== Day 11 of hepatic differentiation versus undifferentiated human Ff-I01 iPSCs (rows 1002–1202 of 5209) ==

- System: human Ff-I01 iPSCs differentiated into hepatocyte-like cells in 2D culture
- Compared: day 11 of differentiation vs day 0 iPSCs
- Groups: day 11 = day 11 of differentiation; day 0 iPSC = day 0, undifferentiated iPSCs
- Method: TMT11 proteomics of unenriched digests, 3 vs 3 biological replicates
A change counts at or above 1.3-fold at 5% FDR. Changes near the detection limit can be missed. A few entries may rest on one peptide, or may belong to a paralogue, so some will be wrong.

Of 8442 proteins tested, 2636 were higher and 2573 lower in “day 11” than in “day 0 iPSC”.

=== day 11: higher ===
GAS6 (Growth arrest-specific protein 6): 4.1×, 3/3 agree; C2CD2L (Phospholipid transfer protein C2CD2L): 4.1×, 3/3 agree; NAV2 (Neuron navigator 2): 4.1×, 3/3 agree; KBTBD8 (Kelch repeat and BTB domain-containing protein 8): 4.1×, 3/3 agree; ST3GAL6 (Type 2 lactosamine alpha-2,3-sialyltransferase): 4.1×, 3/3 agree; NDRG1 (Protein NDRG1): 4.1×, 3/3 agree; STON2 (Stonin-2): 4.1×, 3/3 agree; CDYL2 (Chromodomain Y-like protein 2): 4.1×, 3/3 agree; NIPSNAP3A (Protein NipSnap homolog 3A): 4.1×, 3/3 agree; BMPER (BMP-binding endothelial regulator protein): 4.1×, 3/3 agree; NEU1 (Sialidase-1): 4×, 3/3 agree; ASPH (Aspartyl/asparaginyl beta-hydroxylase): 4×, 3/3 agree; LIPG (Endothelial lipase): 4×, 3/3 agree; PLEKHG6 (Pleckstrin homology domain-containing family G member 6): 4×, 3/3 agree; NDUFAF8 (NADH dehydrogenase [ubiquinone] 1 alpha subcomplex assembly factor 8): 4×, 3/3 agree; SCARB1 (Scavenger receptor class B member 1): 4×, 3/3 agree; ERGIC1 (Endoplasmic reticulum-Golgi intermediate compartment protein 1): 4×, 3/3 agree; SMARCD3 (SWI/SNF-related matrix-associated actin-dependent regulator of chromatin subfamily D member 3): 4×, 3/3 agree; TMEM68 (DGAT1/2-independent enzyme synthesizing storage lipids): 4×, 3/3 agree; CTSA (Lysosomal protective protein): 4×, 3/3 agree; ABHD16A (Abhydrolase domain-containing protein 16A): 4×, 3/3 agree; MARVELD2 (MARVEL domain-containing protein 2): 4×, 3/3 agree; BCAM (Basal cell adhesion molecule): 4×, 3/3 agree; STT3A (Dolichyl-diphosphooligosaccharide--protein glycosyltransferase subunit STT3A): 4×, 3/3 agree; GALNT10 (Polypeptide N-acetylgalactosaminyltransferase 10): 4×, 3/3 agree; ACP2 (Lysosomal acid phosphatase): 4×, 3/3 agree; CLN3 (Battenin): 4×, 2/2 agree; TMEM201 (Transmembrane protein 201): 4×, 3/3 agree; H2AX (Histone H2AX): 4×, 3/3 agree; ZMPSTE24 (CAAX prenyl protease 1 homolog): 4×, 3/3 agree.
BAD (Bcl2-associated agonist of cell death): 4×, 3/3 agree; B3GAT3 (Galactosylgalactosylxylosylprotein 3-beta-glucuronosyltransferase 3): 4×, 3/3 agree; PSAP (Prosaposin): 4×, 3/3 agree; ATP6AP2 (Renin receptor): 4×, 3/3 agree; SCARF2 (Scavenger receptor class F member 2): 4×, 3/3 agree; SLC41A3 (Solute carrier family 41 member 3): 4×, 3/3 agree; FNDC3B (Fibronectin type III domain-containing protein 3B): 4×, 3/3 agree; SOAT2 (Sterol O-acyltransferase 2): 4×, 2/2 agree; GXYLT1 (Glucoside xylosyltransferase 1): 4×, 3/3 agree; HSD17B11 (Estradiol 17-beta-dehydrogenase 11): 4×, 3/3 agree; DHCR7 (7-dehydrocholesterol reductase): 4×, 3/3 agree; CTSH (Pro-cathepsin H): 3.9×, 3/3 agree; TDRD7 (Tudor domain-containing protein 7): 3.9×, 3/3 agree; FCGRT (IgG receptor FcRn large subunit p51): 3.9×, 3/3 agree; BAMBI (BMP and activin membrane-bound inhibitor homolog): 3.9×, 2/2 agree; TMTC3 (Protein O-mannosyl-transferase TMTC3): 3.9×, 3/3 agree; SEL1L (Protein sel-1 homolog 1): 3.9×, 3/3 agree; DAP (Death-associated protein 1): 3.9×, 3/3 agree; MFAP2 (Microfibrillar-associated protein 2): 3.9×, 3/3 agree; UBAC2 (Ubiquitin-associated domain-containing protein 2): 3.9×, 3/3 agree; CKB (Creatine kinase B-type): 3.9×, 3/3 agree; TMEM38B (Trimeric intracellular cation channel type B): 3.9×, 3/3 agree; JUP (Junction plakoglobin): 3.9×, 3/3 agree; NOTCH2 (Neurogenic locus notch homolog protein 2): 3.9×, 3/3 agree; ELFN1 (Protein ELFN1): 3.9×, 3/3 agree; AADAT (Kynurenine/alpha-aminoadipate aminotransferase, mitochondrial): 3.9×, 3/3 agree; RIPK4 (Receptor-interacting serine/threonine-protein kinase 4): 3.9×, 3/3 agree; COLGALT1 (Procollagen galactosyltransferase 1): 3.9×, 3/3 agree; SLC2A8 (Solute carrier family 2, facilitated glucose transporter member 8): 3.9×, 3/3 agree; SLC23A2 (Solute carrier family 23 member 2): 3.9×, 3/3 agree.
PRDM2 (PR domain zinc finger protein 2): 3.9×, 3/3 agree; UGT2B15 (UDP-glucuronosyltransferase 2B15): 3.9×, 3/3 agree; GJA1 (Gap junction alpha-1 protein): 3.9×, 3/3 agree; FUT8 (Alpha-(1,6)-fucosyltransferase): 3.9×, 3/3 agree; SLIT3 (Slit homolog 3 protein): 3.9×, 3/3 agree; BMPR2 (Bone morphogenetic protein receptor type-2): 3.9×, 3/3 agree; OXSM (3-oxoacyl-[acyl-carrier-protein] synthase, mitochondrial): 3.8×, 3/3 agree; ERP44 (Endoplasmic reticulum resident protein 44): 3.8×, 3/3 agree; DPP4 (Dipeptidyl peptidase 4): 3.8×, 3/3 agree; TPK1 (Thiamin pyrophosphokinase 1): 3.8×, 3/3 agree; ADAMTS12 (A disintegrin and metalloproteinase with thrombospondin motifs 12): 3.8×, 3/3 agree; NRG1 (Pro-neuregulin-1, membrane-bound isoform): 3.8×, 2/2 agree; FKBP11 (Peptidyl-prolyl cis-trans isomerase): 3.8×, 3/3 agree; HHEX (Hematopoietically-expressed homeobox protein HHEX): 3.8×, 2/2 agree; DERL1 (Derlin-1): 3.8×, 3/3 agree; HSPA12A (Heat shock 70 kDa protein 12A): 3.8×, 3/3 agree; TMUB1 (Transmembrane and ubiquitin-like domain-containing protein 1): 3.8×, 3/3 agree; CIB1 (Calcium and integrin-binding protein 1): 3.8×, 3/3 agree; ALG5 (Dolichyl-phosphate beta-glucosyltransferase): 3.8×, 3/3 agree; TMEM214 (Transmembrane protein 214): 3.8×, 3/3 agree; ANXA3 (Annexin A3): 3.8×, 3/3 agree; HIC2 (Hypermethylated in cancer 2 protein): 3.8×, 3/3 agree; SLC2A13 (Proton myo-inositol cotransporter): 3.8×, 2/2 agree; SLC25A16 (Solute carrier family 25 member 16): 3.8×, 3/3 agree; P4HB (Protein disulfide-isomerase): 3.8×, 3/3 agree; ATL3 (Atlastin-3): 3.8×, 3/3 agree; AK3 (GTP:AMP phosphotransferase AK3, mitochondrial): 3.8×, 3/3 agree; UBXN4 (UBX domain-containing protein 4): 3.8×, 3/3 agree; KIFC3 (Kinesin-like protein): 3.8×, 3/3 agree; PTP4A1 (Protein tyrosine phosphatase type IVA 1): 3.8×, 3/3 agree.
NPC1 (NPC intracellular cholesterol transporter 1): 3.8×, 3/3 agree; FRS2 (Fibroblast growth factor receptor substrate 2): 3.8×, 3/3 agree; CCDC167 (Coiled-coil domain-containing protein 167): 3.8×, 2/2 agree; DHCR24 (Delta(24)-sterol reductase): 3.7×, 3/3 agree; BCORL1 (BCL-6 corepressor-like protein 1): 3.7×, 3/3 agree; PPDPF (Pancreatic progenitor cell differentiation and proliferation factor): 3.7×, 3/3 agree; TSPAN9 (Tetraspanin): 3.7×, 3/3 agree; SERPINI1 (Neuroserpin): 3.7×, 3/3 agree; ABCC10 (ATP-binding cassette sub-family C member 10): 3.7×, 3/3 agree; ADAM9 (Disintegrin and metalloproteinase domain-containing protein 9): 3.7×, 3/3 agree.

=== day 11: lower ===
CDCA8 (Borealin): 3.2×, 3/3 agree; PEBP1 (Phosphatidylethanolamine-binding protein 1): 3.2×, 3/3 agree; SV2A (Synaptic vesicle glycoprotein 2A): 3.2×, 3/3 agree; IMPACT (Protein IMPACT): 3.2×, 3/3 agree; NDRG3 (Protein NDRG3): 3.2×, 3/3 agree; NUDT15 (Nucleotide triphosphate diphosphatase NUDT15): 3.2×, 3/3 agree; TRAF5 (TNF receptor-associated factor 5): 3.2×, 2/2 agree; CDC7 (Cell division cycle 7-related protein kinase): 3.1×, 3/3 agree; POLE4 (DNA polymerase epsilon subunit 4): 3.1×, 3/3 agree; AK1 (Adenylate kinase isoenzyme 1): 3.1×, 3/3 agree; RPAIN (RPA-interacting protein): 3.1×, 3/3 agree; RABL2B (Rab-like protein 2B): 3.1×, 3/3 agree; POLA1 (DNA polymerase): 3.1×, 3/3 agree; ABCE1 (ATP-binding cassette sub-family E member 1): 3.1×, 3/3 agree; NFATC2IP (NFATC2-interacting protein): 3.1×, 3/3 agree; ENOPH1 (Enolase-phosphatase E1): 3.1×, 3/3 agree; ASS1 (Argininosuccinate synthase): 3.1×, 3/3 agree; TP53I3 (Quinone oxidoreductase PIG3): 3.1×, 3/3 agree; NLRP2 (NACHT, LRR and PYD domains-containing protein 2): 3.1×, 3/3 agree; BID (BH3-interacting domain death agonist): 3.1×, 3/3 agree; CDCA5 (Sororin): 3.1×, 3/3 agree; ATXN3 (Ataxin-3): 3.1×, 3/3 agree; BAG2 (BAG family molecular chaperone regulator 2): 3.1×, 3/3 agree; USP9X (Ubiquitin carboxyl-terminal hydrolase 9X): 3.1×, 3/3 agree; ANK2 (Ankyrin-2): 3.1×, 3/3 agree; CAND2 (Cullin-associated NEDD8-dissociated protein 2): 3.1×, 3/3 agree; ACSL4 (Long-chain-fatty-acid--CoA ligase 4): 3.1×, 3/3 agree; TALDO1 (Transaldolase): 3.1×, 3/3 agree; SMC4 (Structural maintenance of chromosomes protein 4): 3.1×, 3/3 agree.
DPH2 (2-(3-amino-3-carboxypropyl)histidine synthase subunit 2): 3.1×, 3/3 agree; BBLN (Bublin coiled-coil protein): 3.1×, 3/3 agree; AKR1A1 (Aldo-keto reductase family 1 member A1): 3.1×, 3/3 agree; EHD2 (EH domain-containing protein 2): 3.1×, 3/3 agree; CUTA (Protein CutA): 3.1×, 3/3 agree; PAWR (PRKC apoptosis WT1 regulator protein): 3.1×, 3/3 agree; KIF1A (Kinesin-like protein KIF1A): 3.1×, 3/3 agree; PSMG2 (Proteasome assembly chaperone 2): 3.1×, 3/3 agree; CCDC86 (Coiled-coil domain-containing protein 86): 3.1×, 3/3 agree; ARMC6 (Armadillo repeat-containing protein 6): 3.1×, 3/3 agree; PPP6C (Serine/threonine-protein phosphatase 6 catalytic subunit): 3.1×, 3/3 agree; CHTF8 (Chromosome transmission fidelity protein 8 homolog): 3.1×, 3/3 agree; TSEN15 (tRNA-splicing endonuclease subunit Sen15): 3.1×, 3/3 agree; DPH5 (Diphthine methyl ester synthase): 3.1×, 3/3 agree; KSR1 (Kinase suppressor of Ras 1): 3.1×, 3/3 agree; UROD (Uroporphyrinogen decarboxylase): 3.1×, 3/3 agree; PHYHD1 (Phytanoyl-CoA dioxygenase domain-containing protein 1): 3.1×, 3/3 agree; METTL26 (Methyltransferase-like 26): 3.1×, 3/3 agree; NTPCR (Cancer-related nucleoside-triphosphatase): 3.1×, 3/3 agree; TRIM2 (Tripartite motif-containing protein 2): 3.1×, 3/3 agree; ENO2 (Gamma-enolase): 3×, 3/3 agree; PREP (Prolyl endopeptidase): 3×, 3/3 agree; SUGT1 (Protein SGT1 homolog): 3×, 3/3 agree; METTL5 (Methyltransferase-like protein 5): 3×, 3/3 agree; CFL1 (Cofilin-1): 3×, 3/3 agree; NME7 (Nucleoside diphosphate kinase homolog 7): 3×, 3/3 agree; GPN3 (GPN-loop GTPase 3): 3×, 3/3 agree; PRPSAP2 (Phosphoribosyl pyrophosphate synthase-associated protein 2): 3×, 3/3 agree; ITPA (Inosine triphosphate pyrophosphatase): 3×, 3/3 agree.
NAA50 (N-alpha-acetyltransferase 50): 3×, 3/3 agree; PPP1R2 (Protein phosphatase inhibitor 2): 3×, 3/3 agree; HMBS (Porphobilinogen deaminase): 3×, 3/3 agree; IMPDH2 (Inosine-5'-monophosphate dehydrogenase 2): 3×, 3/3 agree; TXLNG (Gamma-taxilin): 3×, 3/3 agree; XPO4 (Exportin-4): 3×, 3/3 agree; GTPBP1 (GTP-binding protein 1): 3×, 3/3 agree; PFKP (ATP-dependent 6-phosphofructokinase, platelet type): 3×, 3/3 agree; TRIP13 (Pachytene checkpoint protein 2 homolog): 3×, 3/3 agree; TRMT1 (tRNA (guanine(26)-N(2))-dimethyltransferase): 3×, 3/3 agree; TTC4 (Tetratricopeptide repeat protein 4): 3×, 3/3 agree; EHD4 (EH domain-containing protein 4): 3×, 3/3 agree; TPGS1 (Tubulin polyglutamylase complex subunit 1): 3×, 3/3 agree; TSR1 (Pre-rRNA-processing protein TSR1 homolog): 3×, 3/3 agree; RANBP1 (Ran-specific GTPase-activating protein): 3×, 3/3 agree; MYG1 (MYG1 exonuclease): 3×, 3/3 agree; AKR1C1 (Aldo-keto reductase family 1 member C1): 3×, 3/3 agree; JPT2 (Jupiter microtubule associated homolog 2): 3×, 3/3 agree; NEFM (Neurofilament medium polypeptide): 3×, 3/3 agree; RBBP9 (Serine hydrolase RBBP9): 3×, 3/3 agree; UAP1 (UDP-N-acetylhexosamine pyrophosphorylase): 3×, 3/3 agree; PRKAR2B (cAMP-dependent protein kinase type II-beta regulatory subunit): 2.9×, 3/3 agree; SPC25 (Kinetochore protein Spc25): 2.9×, 3/3 agree; JAM3 (Junctional adhesion molecule C): 2.9×, 2/2 agree; TTI1 (TELO2-interacting protein 1 homolog): 2.9×, 3/3 agree; IDE (Insulin-degrading enzyme): 2.9×, 3/3 agree; TYW3 (tRNA wybutosine-synthesizing protein 3 homolog): 2.9×, 3/3 agree; MAT2B (Methionine adenosyltransferase 2 subunit beta): 2.9×, 3/3 agree; TARBP1 (tRNA (guanosine(18)-2'-O)-methyltransferase TARBP1): 2.9×, 3/3 agree.
ACACA (Acetyl-CoA carboxylase 1): 2.9×, 3/3 agree; MTBP (Mdm2-binding protein): 2.9×, 3/3 agree; FAR2 (Fatty acyl-CoA reductase 2): 2.9×, 3/3 agree; CCDC177 (Coiled-coil domain-containing protein 177): 2.9×, 2/2 agree; PFDN4 (Prefoldin subunit 4): 2.9×, 3/3 agree; MGME1 (Mitochondrial genome maintenance exonuclease 1): 2.9×, 3/3 agree; HIP1 (Huntingtin-interacting protein 1): 2.9×, 3/3 agree; PTPA (Serine/threonine-protein phosphatase 2A activator): 2.9×, 3/3 agree; RPS6KA1 (Ribosomal protein S6 kinase): 2.9×, 3/3 agree; DTX3 (Probable E3 ubiquitin-protein ligase DTX3): 2.9×, 3/3 agree; DCTPP1 (dCTP pyrophosphatase 1): 2.9×, 3/3 agree; HDAC4 (Histone deacetylase 4): 2.9×, 3/3 agree; CHAF1A (Chromatin assembly factor 1 subunit A): 2.9×, 3/3 agree; PSME2 (Proteasome activator complex subunit 2): 2.9×, 3/3 agree.